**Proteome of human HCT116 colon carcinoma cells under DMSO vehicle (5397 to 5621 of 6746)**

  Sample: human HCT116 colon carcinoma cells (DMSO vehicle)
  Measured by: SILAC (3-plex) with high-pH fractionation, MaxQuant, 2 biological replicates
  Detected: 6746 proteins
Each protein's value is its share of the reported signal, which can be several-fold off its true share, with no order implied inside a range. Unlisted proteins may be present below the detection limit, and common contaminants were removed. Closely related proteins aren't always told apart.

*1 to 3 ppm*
{"Gene": "ACTR3B", "Protein id": "Q9P1U1", "Name": "Actin-related protein 3B"}
{"Gene": "AGAP1", "Protein id": "E7EUN2", "Name": "Arf-GAP with GTPase, ANK repeat and PH domain-containing protein 1"}
{"Gene": "AHNAK2", "Protein id": "Q8IVF2", "Name": "Protein AHNAK2"}
{"Gene": "AIF1L", "Protein id": "A6PVM9", "Name": "Allograft inflammatory factor 1-like"}
{"Gene": "ALAD", "Protein id": "P13716", "Name": "Delta-aminolevulinic acid dehydratase"}
{"Gene": "ALG8", "Protein id": "Q9BVK2", "Name": "Dolichyl pyrophosphate Glc1Man9GlcNAc2 alpha-1,3-glucosyltransferase"}
{"Gene": "ANK3", "Protein id": "Q12955", "Name": "Ankyrin-3"}
{"Gene": "AP1S2", "Protein id": "P56377", "Name": "AP-1 complex subunit sigma-2"}
{"Gene": "APOBEC3B", "Protein id": "Q9UH17", "Name": "DNA dC->dU-editing enzyme APOBEC-3B"}
{"Gene": "ARAP2", "Protein id": "Q8WZ64", "Name": "Arf-GAP with Rho-GAP domain, ANK repeat and PH domain-containing protein 2"}
{"Gene": "ARB2A", "Protein id": "Q8WUF8", "Name": "Cotranscriptional regulator ARB2A"}
{"Gene": "ARHGAP11A", "Protein id": "Q6P4F7", "Name": "Rho GTPase-activating protein 11A"}
{"Gene": "ARHGEF11", "Protein id": "O15085", "Name": "Rho guanine nucleotide exchange factor 11"}
{"Gene": "ARMC9", "Protein id": "Q7Z3E5", "Name": "LisH domain-containing protein ARMC9"}
{"Gene": "ASAP2", "Protein id": "O43150", "Name": "Arf-GAP with SH3 domain, ANK repeat and PH domain-containing protein 2"}
{"Gene": "ATF2", "Protein id": "B8ZZU6", "Name": "Cyclic AMP-dependent transcription factor ATF-2"}
{"Gene": "ATG14", "Protein id": "Q6ZNE5", "Name": "Beclin 1-associated autophagy-related key regulator"}
{"Gene": "ATN1", "Protein id": "P54259", "Name": "Atrophin-1"}
{"Gene": "ATP1A3", "Protein id": "M0R116", "Name": "Sodium/potassium-transporting ATPase subunit alpha"}
{"Gene": "BECN1", "Protein id": "E7EV84", "Name": "Beclin-1"}
{"Gene": "BEND3", "Protein id": "Q5T5X7", "Name": "BEN domain-containing protein 3"}
{"Gene": "BET1L", "Protein id": "H7BXT7", "Name": "BET1-like protein"}
{"Gene": "BRAF", "Protein id": "P15056", "Name": "Serine/threonine-protein kinase B-raf"}
{"Gene": "BRD3", "Protein id": "Q15059", "Name": "Bromodomain-containing protein 3"}
{"Gene": "BRMS1", "Protein id": "E9PJF5", "Name": "Breast cancer metastasis-suppressor 1"}
{"Gene": "C1orf174", "Protein id": "Q8IYL3", "Name": "UPF0688 protein C1orf174"}
{"Gene": "C6orf89", "Protein id": "Q6UWU4", "Name": "Bombesin receptor-activated protein C6orf89"}
{"Gene": "CACNA2D1", "Protein id": "E7ERK3", "Name": "Voltage-dependent calcium channel subunit alpha-2/delta-1"}
{"Gene": "CARD19", "Protein id": "Q96LW7", "Name": "Caspase recruitment domain-containing protein 19"}
{"Gene": "CBX6", "Protein id": "B0QXZ6", "Name": "Chromobox protein homolog 6"}
{"Gene": "CCDC53", "Protein id": "H0YGN0", "Name": "WASH complex subunit CCDC53"}
{"Gene": "CCDC71L", "Protein id": "Q8N9Z2", "Name": "Coiled-coil domain-containing protein 71L"}
{"Gene": "CCNYL1", "Protein id": "Q8N7R7", "Name": "Cyclin-Y-like protein 1"}
{"Gene": "CD320", "Protein id": "Q9NPF0", "Name": "CD320 antigen"}
{"Gene": "CDC42EP1", "Protein id": "B0QYC6", "Name": "Cdc42 effector protein 1"}
{"Gene": "CDK16", "Protein id": "Q00536", "Name": "Cyclin-dependent kinase 16"}
{"Gene": "CDT1", "Protein id": "Q9H211", "Name": "DNA replication factor Cdt1"}
{"Gene": "CENPB", "Protein id": "P07199", "Name": "Major centromere autoantigen B"}
{"Gene": "CENPT", "Protein id": "I3L4F8", "Name": "Centromere protein T"}
{"Gene": "CEPT1", "Protein id": "Q9Y6K0", "Name": "Choline/ethanolaminephosphotransferase 1"}
{"Gene": "CHD7", "Protein id": "Q9P2D1", "Name": "Chromodomain-helicase-DNA-binding protein 7"}
{"Gene": "CMIP", "Protein id": "Q8IY22", "Name": "C-Maf-inducing protein"}
{"Gene": "CNKSR1", "Protein id": "Q969H4", "Name": "Connector enhancer of kinase suppressor of ras 1"}
{"Gene": "COPRS", "Protein id": "J3QRX6", "Name": "Coordinator of PRMT5 and differentiation stimulator"}
{"Gene": "COPS9", "Protein id": "Q8WXC6", "Name": "COP9 signalosome complex subunit 9"}
{"Gene": "CTC1", "Protein id": "Q2NKJ3", "Name": "CST complex subunit CTC1"}
{"Gene": "CYBC1", "Protein id": "J3QRZ2", "Name": "Essential for reactive oxygen species protein"}
{"Gene": "CYTH2", "Protein id": "Q99418", "Name": "Cytohesin-2"}
{"Gene": "D2HGDH", "Protein id": "Q8N465", "Name": "D-2-hydroxyglutarate dehydrogenase, mitochondrial"}
{"Gene": "DAPK3", "Protein id": "O43293", "Name": "Death-associated protein kinase 3"}
{"Gene": "DCAF12", "Protein id": "X6RBJ8", "Name": "DDB1- and CUL4-associated factor 12"}
{"Gene": "DCTN5", "Protein id": "H3BR94", "Name": "Dynactin subunit 5"}
{"Gene": "DHRS3", "Protein id": "O75911", "Name": "Short-chain dehydrogenase/reductase 3"}
{"Gene": "DIAPH3", "Protein id": "Q9NSV4", "Name": "Protein diaphanous homolog 3"}
{"Gene": "DNAH8", "Protein id": "H0Y7V4", "Name": "Dynein heavy chain 8, axonemal"}
{"Gene": "DROSHA", "Protein id": "Q9NRR4", "Name": "Ribonuclease 3"}
{"Gene": "DUSP6", "Protein id": "Q16828", "Name": "Dual specificity protein phosphatase 6"}
{"Gene": "EBAG9", "Protein id": "E9PND3", "Name": "Receptor-binding cancer antigen-expressed on SiSo cells"}
{"Gene": "EFCAB14", "Protein id": "O75071", "Name": "EF-hand calcium-binding domain-containing protein 14"}
{"Gene": "EGFL7", "Protein id": "Q9UHF1", "Name": "Epidermal growth factor-like protein 7"}
{"Gene": "EIF4EBP2", "Protein id": "Q13542", "Name": "Eukaryotic translation initiation factor 4E-binding protein 2"}
{"Gene": "EOGT", "Protein id": "Q5NDL2", "Name": "EGF domain-specific O-linked N-acetylglucosamine transferase"}
{"Gene": "EPHA1", "Protein id": "P21709", "Name": "Ephrin type-A receptor 1"}
{"Gene": "EPN3", "Protein id": "D6RFG3", "Name": "Epsin-3"}
{"Gene": "ESRRA", "Protein id": "H0YGT3", "Name": "Steroid hormone receptor ERR1"}
{"Gene": "FAM177A1", "Protein id": "G3V583", "Name": "Family with sequence similarity 177 member A1"}
{"Gene": "FAM20B", "Protein id": "O75063", "Name": "Glycosaminoglycan xylosylkinase"}
{"Gene": "FAM241A", "Protein id": "Q8N8J7", "Name": "Uncharacterized protein FAM241A"}
{"Gene": "FGFR1OP2", "Protein id": "Q9NVK5", "Name": "FGFR1 oncogene partner 2"}
{"Gene": "FHIP1B", "Protein id": "Q8N612", "Name": "FHF complex subunit HOOK-interacting protein 1B"}
{"Gene": "FIGNL1", "Protein id": "Q6PIW4", "Name": "Fidgetin-like protein 1"}
{"Gene": "FOSL2", "Protein id": "C9JCN8", "Name": "Fos-related antigen 2"}
{"Gene": "FOXJ3", "Protein id": "Q9UPW0", "Name": "Forkhead box protein J3"}
{"Gene": "FRMD5", "Protein id": "H0Y5N1", "Name": "FERM domain-containing protein 5"}
{"Gene": "FSAF1", "Protein id": "Q5TBI2", "Name": "40S small subunit processome assembly factor 1"}
{"Gene": "GAS6", "Protein id": "Q14393", "Name": "Growth arrest-specific protein 6"}
{"Gene": "GGPS1", "Protein id": "O95749", "Name": "Geranylgeranyl pyrophosphate synthase"}
{"Gene": "GLTP", "Protein id": "F5H0U5", "Name": "Glycolipid transfer protein"}
{"Gene": "GMEB2", "Protein id": "Q5JTV1", "Name": "Glucocorticoid modulatory element binding protein 2, isoform CRA"}
{"Gene": "GOLIM4", "Protein id": "F8W785", "Name": "Golgi integral membrane protein 4"}
{"Gene": "GRK6", "Protein id": "D6RHX8", "Name": "Protein-serine/threonine kinase"}
{"Gene": "HDDC3", "Protein id": "Q8N4P3", "Name": "Guanosine-3',5'-bis(diphosphate) 3'-pyrophosphohydrolase MESH1"}
{"Gene": "HIRA", "Protein id": "P54198", "Name": "Protein HIRA"}
{"Gene": "HLCS", "Protein id": "P50747", "Name": "Biotin--protein ligase"}
{"Gene": "HOMER1", "Protein id": "Q86YM7", "Name": "Homer protein homolog 1"}
{"Gene": "HPS5", "Protein id": "Q9UPZ3", "Name": "BLOC-2 complex member HPS5"}
{"Gene": "HYCC1", "Protein id": "Q9BYI3", "Name": "Hyccin"}
{"Gene": "INO80C", "Protein id": "K7EIY8", "Name": "Chromosome 18 open reading frame 37, isoform CRA"}
{"Gene": "JPH1", "Protein id": "Q9HDC5", "Name": "Junctophilin-1"}
{"Gene": "KDM4B", "Protein id": "O94953", "Name": "Lysine-specific demethylase 4B"}
{"Gene": "KIAA1217", "Protein id": "Q5T5P0", "Name": "Sickle tail protein homolog"}
{"Gene": "KLF5", "Protein id": "Q13887", "Name": "Krueppel-like factor 5"}
{"Gene": "KLHL7", "Protein id": "Q8IXQ5", "Name": "Kelch-like protein 7"}
{"Gene": "MASTL", "Protein id": "Q96GX5", "Name": "Serine/threonine-protein kinase greatwall"}
{"Gene": "MBTPS1", "Protein id": "Q14703", "Name": "Membrane-bound transcription factor site-1 protease"}
{"Gene": "MCM10", "Protein id": "Q7L590", "Name": "Protein MCM10 homolog"}
{"Gene": "MED11", "Protein id": "Q9P086", "Name": "Mediator of RNA polymerase II transcription subunit 11"}
{"Gene": "MED6", "Protein id": "O75586", "Name": "Mediator of RNA polymerase II transcription subunit 6"}
{"Gene": "MELK", "Protein id": "Q14680", "Name": "Maternal embryonic leucine zipper kinase"}
{"Gene": "METTL8", "Protein id": "E7ETE0", "Name": ""}
{"Gene": "MRM2", "Protein id": "Q9UI43", "Name": "rRNA methyltransferase 2, mitochondrial"}
{"Gene": "MROH1", "Protein id": "E9PHY8", "Name": "Maestro heat-like repeat-containing protein family member 1"}
{"Gene": "MTFP1", "Protein id": "B5MC22", "Name": "Mitochondrial fission process protein 1"}
{"Gene": "MTR", "Protein id": "Q99707", "Name": "Methionine synthase"}
{"Gene": "MTRR", "Protein id": "Q9UBK8", "Name": "Methionine synthase reductase"}
{"Gene": "MXRA7", "Protein id": "P84157", "Name": "Matrix-remodeling-associated protein 7"}
{"Gene": "MYL6B", "Protein id": "P14649", "Name": "Myosin light chain 6B"}
{"Gene": "NAA40", "Protein id": "Q86UY6", "Name": "N-alpha-acetyltransferase 40"}
{"Gene": "NAAA", "Protein id": "Q02083", "Name": "N-acylethanolamine-hydrolyzing acid amidase"}
{"Gene": "NADK", "Protein id": "O95544", "Name": "NAD kinase"}
{"Gene": "NBN", "Protein id": "O60934", "Name": "Nibrin"}
{"Gene": "NCOA6", "Protein id": "Q14686", "Name": "Nuclear receptor coactivator 6"}
{"Gene": "NDRG2", "Protein id": "G3V5L7", "Name": "Protein NDRG2"}
{"Gene": "NEO1", "Protein id": "Q92859", "Name": "Neogenin"}
{"Gene": "NFIA", "Protein id": "B1AKN6", "Name": "Nuclear factor 1"}
{"Gene": "NMI", "Protein id": "Q13287", "Name": "N-myc-interactor"}
{"Gene": "NMT2", "Protein id": "Q5VUC6", "Name": "Glycylpeptide N-tetradecanoyltransferase"}
{"Gene": "OCRL", "Protein id": "Q01968", "Name": "Inositol polyphosphate 5-phosphatase OCRL"}
{"Gene": "ODC1", "Protein id": "P11926", "Name": "Ornithine decarboxylase"}
{"Gene": "OIP5", "Protein id": "H0YKL4", "Name": "Protein yippee-like"}
{"Gene": "OSGEPL1", "Protein id": "Q9H4B0", "Name": "tRNA N6-adenosine threonylcarbamoyltransferase, mitochondrial"}
{"Gene": "OTUD5", "Protein id": "Q96G74", "Name": "OTU domain-containing protein 5"}
{"Gene": "OXR1", "Protein id": "Q8N573", "Name": "Oxidation resistance protein 1"}
{"Gene": "P3H3", "Protein id": "Q8IVL6", "Name": "Prolyl 3-hydroxylase 3"}
{"Gene": "P3H4", "Protein id": "Q92791", "Name": "Endoplasmic reticulum protein SC65"}
{"Gene": "PALS1", "Protein id": "Q8N3R9", "Name": "Protein PALS1"}
{"Gene": "PANK2", "Protein id": "Q9BZ23", "Name": "Pantothenate kinase 2, mitochondrial"}
{"Gene": "PARVB", "Protein id": "Q9HBI1", "Name": "Beta-parvin"}
{"Gene": "PATZ1", "Protein id": "Q9HBE1", "Name": "POZ-, AT hook-, and zinc finger-containing protein 1"}
{"Gene": "PCNT", "Protein id": "O95613", "Name": "Pericentrin"}
{"Gene": "PDK2", "Protein id": "Q15119", "Name": "[Pyruvate dehydrogenase (acetyl-transferring)] kinase isozyme 2, mitochondrial"}
{"Gene": "PEX6", "Protein id": "Q13608", "Name": "Peroxisomal ATPase PEX6"}
{"Gene": "PHKA1", "Protein id": "P46020", "Name": "Phosphorylase b kinase regulatory subunit alpha, skeletal muscle isoform"}
{"Gene": "PIK3CA", "Protein id": "P42336", "Name": "Phosphatidylinositol 4,5-bisphosphate 3-kinase catalytic subunit alpha isoform"}
{"Gene": "PLEKHA6", "Protein id": "Q5VTI5", "Name": "Pleckstrin homology domain containing A6"}
{"Gene": "PLOD2", "Protein id": "E7ETU9", "Name": "Procollagen-lysine,2-oxoglutarate 5-dioxygenase 2"}
{"Gene": "POC5", "Protein id": "D6RDG4", "Name": "Centrosomal protein POC5"}
{"Gene": "POGLUT2", "Protein id": "Q6UW63", "Name": "Protein O-glucosyltransferase 2"}
{"Gene": "POLR3G", "Protein id": "D6R921", "Name": "DNA-directed RNA polymerase III subunit RPC7"}
{"Gene": "PPM1F", "Protein id": "A8MX49", "Name": "Protein phosphatase 1F"}
{"Gene": "PPP3CB", "Protein id": "Q5F2F8", "Name": "Serine/threonine-protein phosphatase"}
{"Gene": "PRR14L", "Protein id": "Q5THK1", "Name": "Protein PRR14L"}
{"Gene": "PRXL2C", "Protein id": "Q7RTV5", "Name": "Peroxiredoxin-like 2C"}
{"Gene": "PTAR1", "Protein id": "Q7Z6K3", "Name": "Protein prenyltransferase alpha subunit repeat-containing protein 1"}
{"Gene": "PTPRA", "Protein id": "P18433", "Name": "Receptor-type tyrosine-protein phosphatase alpha"}
{"Gene": "PYGO2", "Protein id": "Q5T171", "Name": "Pygopus homolog 2"}
{"Gene": "RAB2B", "Protein id": "Q8WUD1", "Name": "Ras-related protein Rab-2B"}
{"Gene": "RABL2B", "Protein id": "Q9UNT1", "Name": "Rab-like protein 2B"}
{"Gene": "RBM15B", "Protein id": "Q8NDT2", "Name": "Putative RNA-binding protein 15B"}
{"Gene": "REL", "Protein id": "Q04864", "Name": "Proto-oncogene c-Rel"}
{"Gene": "RNASEH1", "Protein id": "O60930", "Name": "Ribonuclease H1"}
{"Gene": "RNASEH2C", "Protein id": "H0YEF3", "Name": "Ribonuclease H2 subunit C"}
{"Gene": "RNF5", "Protein id": "Q99942", "Name": "E3 ubiquitin-protein ligase RNF5"}
{"Gene": "RPL36A", "Protein id": "J3KQN4", "Name": "Ribosomal protein L36a"}
{"Gene": "RPS4Y1", "Protein id": "C9JEH7", "Name": "40S ribosomal protein S4, Y isoform 1"}
{"Gene": "RPUSD3", "Protein id": "H7C2C3", "Name": "RNA pseudouridylate synthase domain-containing protein 3"}
{"Gene": "RTN1", "Protein id": "Q16799", "Name": "Reticulon-1"}
{"Gene": "RUSF1", "Protein id": "H3BSM7", "Name": "RUS family member 1"}
{"Gene": "SDHAF1", "Protein id": "A6NFY7", "Name": "Succinate dehydrogenase assembly factor 1, mitochondrial"}
{"Gene": "SERF2", "Protein id": "P84101", "Name": "Small EDRK-rich factor 2"}
{"Gene": "SH3BP2", "Protein id": "D6RC64", "Name": "SH3 domain binding protein 2"}
{"Gene": "SIGIRR", "Protein id": "Q6IA17", "Name": "Single Ig IL-1-related receptor"}
{"Gene": "SIPA1L1", "Protein id": "F5GYF8", "Name": "Signal-induced proliferation-associated 1-like protein 1"}
{"Gene": "SIRT3", "Protein id": "E9PM75", "Name": "NAD-dependent protein deacetylase sirtuin-3, mitochondrial"}
{"Gene": "SIRT7", "Protein id": "Q9NRC8", "Name": "NAD-dependent protein deacetylase sirtuin-7"}
{"Gene": "SKIC2", "Protein id": "Q15477", "Name": "Superkiller complex protein 2"}
{"Gene": "SKIC3", "Protein id": "Q6PGP7", "Name": "Superkiller complex protein 3"}
{"Gene": "SLC35A4", "Protein id": "L0R6Q1", "Name": "SLC35A4 upstream open reading frame protein"}
{"Gene": "SLC43A3", "Protein id": "E9PS74", "Name": "Solute carrier family 43 member 3"}
{"Gene": "SLC7A11", "Protein id": "Q9UPY5", "Name": "Cystine/glutamate transporter"}
{"Gene": "SLC9A6", "Protein id": "Q92581", "Name": "Sodium/hydrogen exchanger 6"}
{"Gene": "SMDT1", "Protein id": "Q9H4I9", "Name": "Essential MCU regulator, mitochondrial"}
{"Gene": "SMYD2", "Protein id": "Q9NRG4", "Name": "N-lysine methyltransferase SMYD2"}
{"Gene": "SNAPIN", "Protein id": "O95295", "Name": "SNARE-associated protein Snapin"}
{"Gene": "SOCS6", "Protein id": "O14544", "Name": "Suppressor of cytokine signaling 6"}
{"Gene": "SOWAHC", "Protein id": "Q53LP3", "Name": "Ankyrin repeat domain-containing protein SOWAHC"}
{"Gene": "SPNS1", "Protein id": "Q9H2V7", "Name": "Protein spinster homolog 1"}
{"Gene": "SRFBP1", "Protein id": "Q8NEF9", "Name": "Serum response factor-binding protein 1"}
{"Gene": "STX16", "Protein id": "C9K0W8", "Name": ""}
{"Gene": "SVIP", "Protein id": "Q8NHG7", "Name": "Small VCP/p97-interacting protein"}
{"Gene": "TAF5L", "Protein id": "O75529", "Name": "TAF5-like RNA polymerase II p300/CBP-associated factor-associated factor 65 kDa subunit 5L"}
{"Gene": "TAX1BP1", "Protein id": "Q86VP1", "Name": "Tax1-binding protein 1"}
{"Gene": "TBC1D10A", "Protein id": "Q9BXI6", "Name": "TBC1 domain family member 10A"}
{"Gene": "TDP1", "Protein id": "G3V2J6", "Name": "Tyrosyl-DNA phosphodiesterase 1"}
{"Gene": "TGOLN2", "Protein id": "O43493", "Name": "Trans-Golgi network integral membrane protein 2"}
{"Gene": "THEM4", "Protein id": "Q5T1C6", "Name": "Acyl-coenzyme A thioesterase THEM4"}
{"Gene": "TIMM9", "Protein id": "Q9Y5J7", "Name": "Mitochondrial import inner membrane translocase subunit Tim9"}
{"Gene": "TMEM167A", "Protein id": "Q8TBQ9", "Name": "Protein kish-A"}
{"Gene": "TMEM192", "Protein id": "Q8IY95", "Name": "Transmembrane protein 192"}
{"Gene": "TMEM259", "Protein id": "Q4ZIN3", "Name": "Membralin"}
{"Gene": "TMT1B", "Protein id": "Q6UX53", "Name": "Thiol S-methyltransferase TMT1B"}
{"Gene": "TNFAIP8", "Protein id": "O95379", "Name": "Tumor necrosis factor alpha-induced protein 8"}
{"Gene": "TOR1A", "Protein id": "O14656", "Name": "Torsin-1A"}
{"Gene": "TPRG1L", "Protein id": "Q5T0D9", "Name": "Tumor protein p63-regulated gene 1-like protein"}
{"Gene": "TRAPPC10", "Protein id": "P48553", "Name": "Trafficking protein particle complex subunit 10"}
{"Gene": "TRAPPC5", "Protein id": "Q8IUR0", "Name": "Trafficking protein particle complex subunit 5"}
{"Gene": "TRAPPC8", "Protein id": "J3KSL8", "Name": "Trafficking protein particle complex subunit 8"}
{"Gene": "TRPT1", "Protein id": "Q86TN4", "Name": "tRNA 2'-phosphotransferase 1"}
{"Gene": "TSR3", "Protein id": "Q9UJK0", "Name": "18S rRNA aminocarboxypropyltransferase"}
{"Gene": "TTC26", "Protein id": "B7Z6R6", "Name": "Intraflagellar transport protein 56"}
{"Gene": "TTL", "Protein id": "Q8NG68", "Name": "Tubulin--tyrosine ligase"}
{"Gene": "TXNDC15", "Protein id": "H0Y997", "Name": "Thioredoxin domain-containing protein 15"}
{"Gene": "TYW1", "Protein id": "Q9NV66", "Name": "S-adenosyl-L-methionine-dependent tRNA 4-demethylwyosine synthase TYW1"}
{"Gene": "UBE2W", "Protein id": "Q96B02", "Name": "Ubiquitin-conjugating enzyme E2 W"}
{"Gene": "UBR3", "Protein id": "Q6ZT12", "Name": "E3 ubiquitin-protein ligase UBR3"}
{"Gene": "UBTD2", "Protein id": "Q8WUN7", "Name": "Ubiquitin domain-containing protein 2"}
{"Gene": "UGCG", "Protein id": "Q16739", "Name": "Ceramide glucosyltransferase"}
{"Gene": "UNC13B", "Protein id": "O14795", "Name": "Protein unc-13 homolog B"}
{"Gene": "USP38", "Protein id": "Q8NB14", "Name": "Ubiquitin carboxyl-terminal hydrolase 38"}
{"Gene": "USP6NL", "Protein id": "Q92738", "Name": "USP6 N-terminal-like protein"}
{"Gene": "VMA12", "Protein id": "J3KS81", "Name": "Transmembrane protein 199"}
{"Gene": "VPS26C", "Protein id": "A8MTY9", "Name": "VPS26 endosomal protein sorting factor C"}
{"Gene": "VPS39", "Protein id": "Q96JC1", "Name": "Vam6/Vps39-like protein"}
{"Gene": "VPS41", "Protein id": "P49754", "Name": "Vacuolar protein sorting-associated protein 41 homolog"}
{"Gene": "WASH3P", "Protein id": "C4AMC7", "Name": "Putative WAS protein family homolog 3"}
{"Gene": "WIPF3", "Protein id": "A6NGB9", "Name": "WAS/WASL-interacting protein family member 3"}
{"Gene": "YAE1", "Protein id": "Q9NRH1", "Name": "Protein YAE1 homolog"}
{"Gene": "ZBTB7B", "Protein id": "O15156", "Name": "Zinc finger and BTB domain-containing protein 7B"}
{"Gene": "ZNF131", "Protein id": "P52739", "Name": "Zinc finger protein 131"}
{"Gene": "ZNF195", "Protein id": "O14628", "Name": "Zinc finger protein 195"}
{"Gene": "ZNF317", "Protein id": "Q96PQ6", "Name": "Zinc finger protein 317"}
{"Gene": "ZNF385A", "Protein id": "Q96PM9", "Name": "Zinc finger protein 385A"}
{"Gene": "ZNF428", "Protein id": "Q96B54", "Name": "Zinc finger protein 428"}
{"Gene": "ZNF48", "Protein id": "Q96MX3", "Name": "Zinc finger protein 48"}
{"Gene": "ZNHIT2", "Protein id": "Q9UHR6", "Name": "Zinc finger HIT domain-containing protein 2"}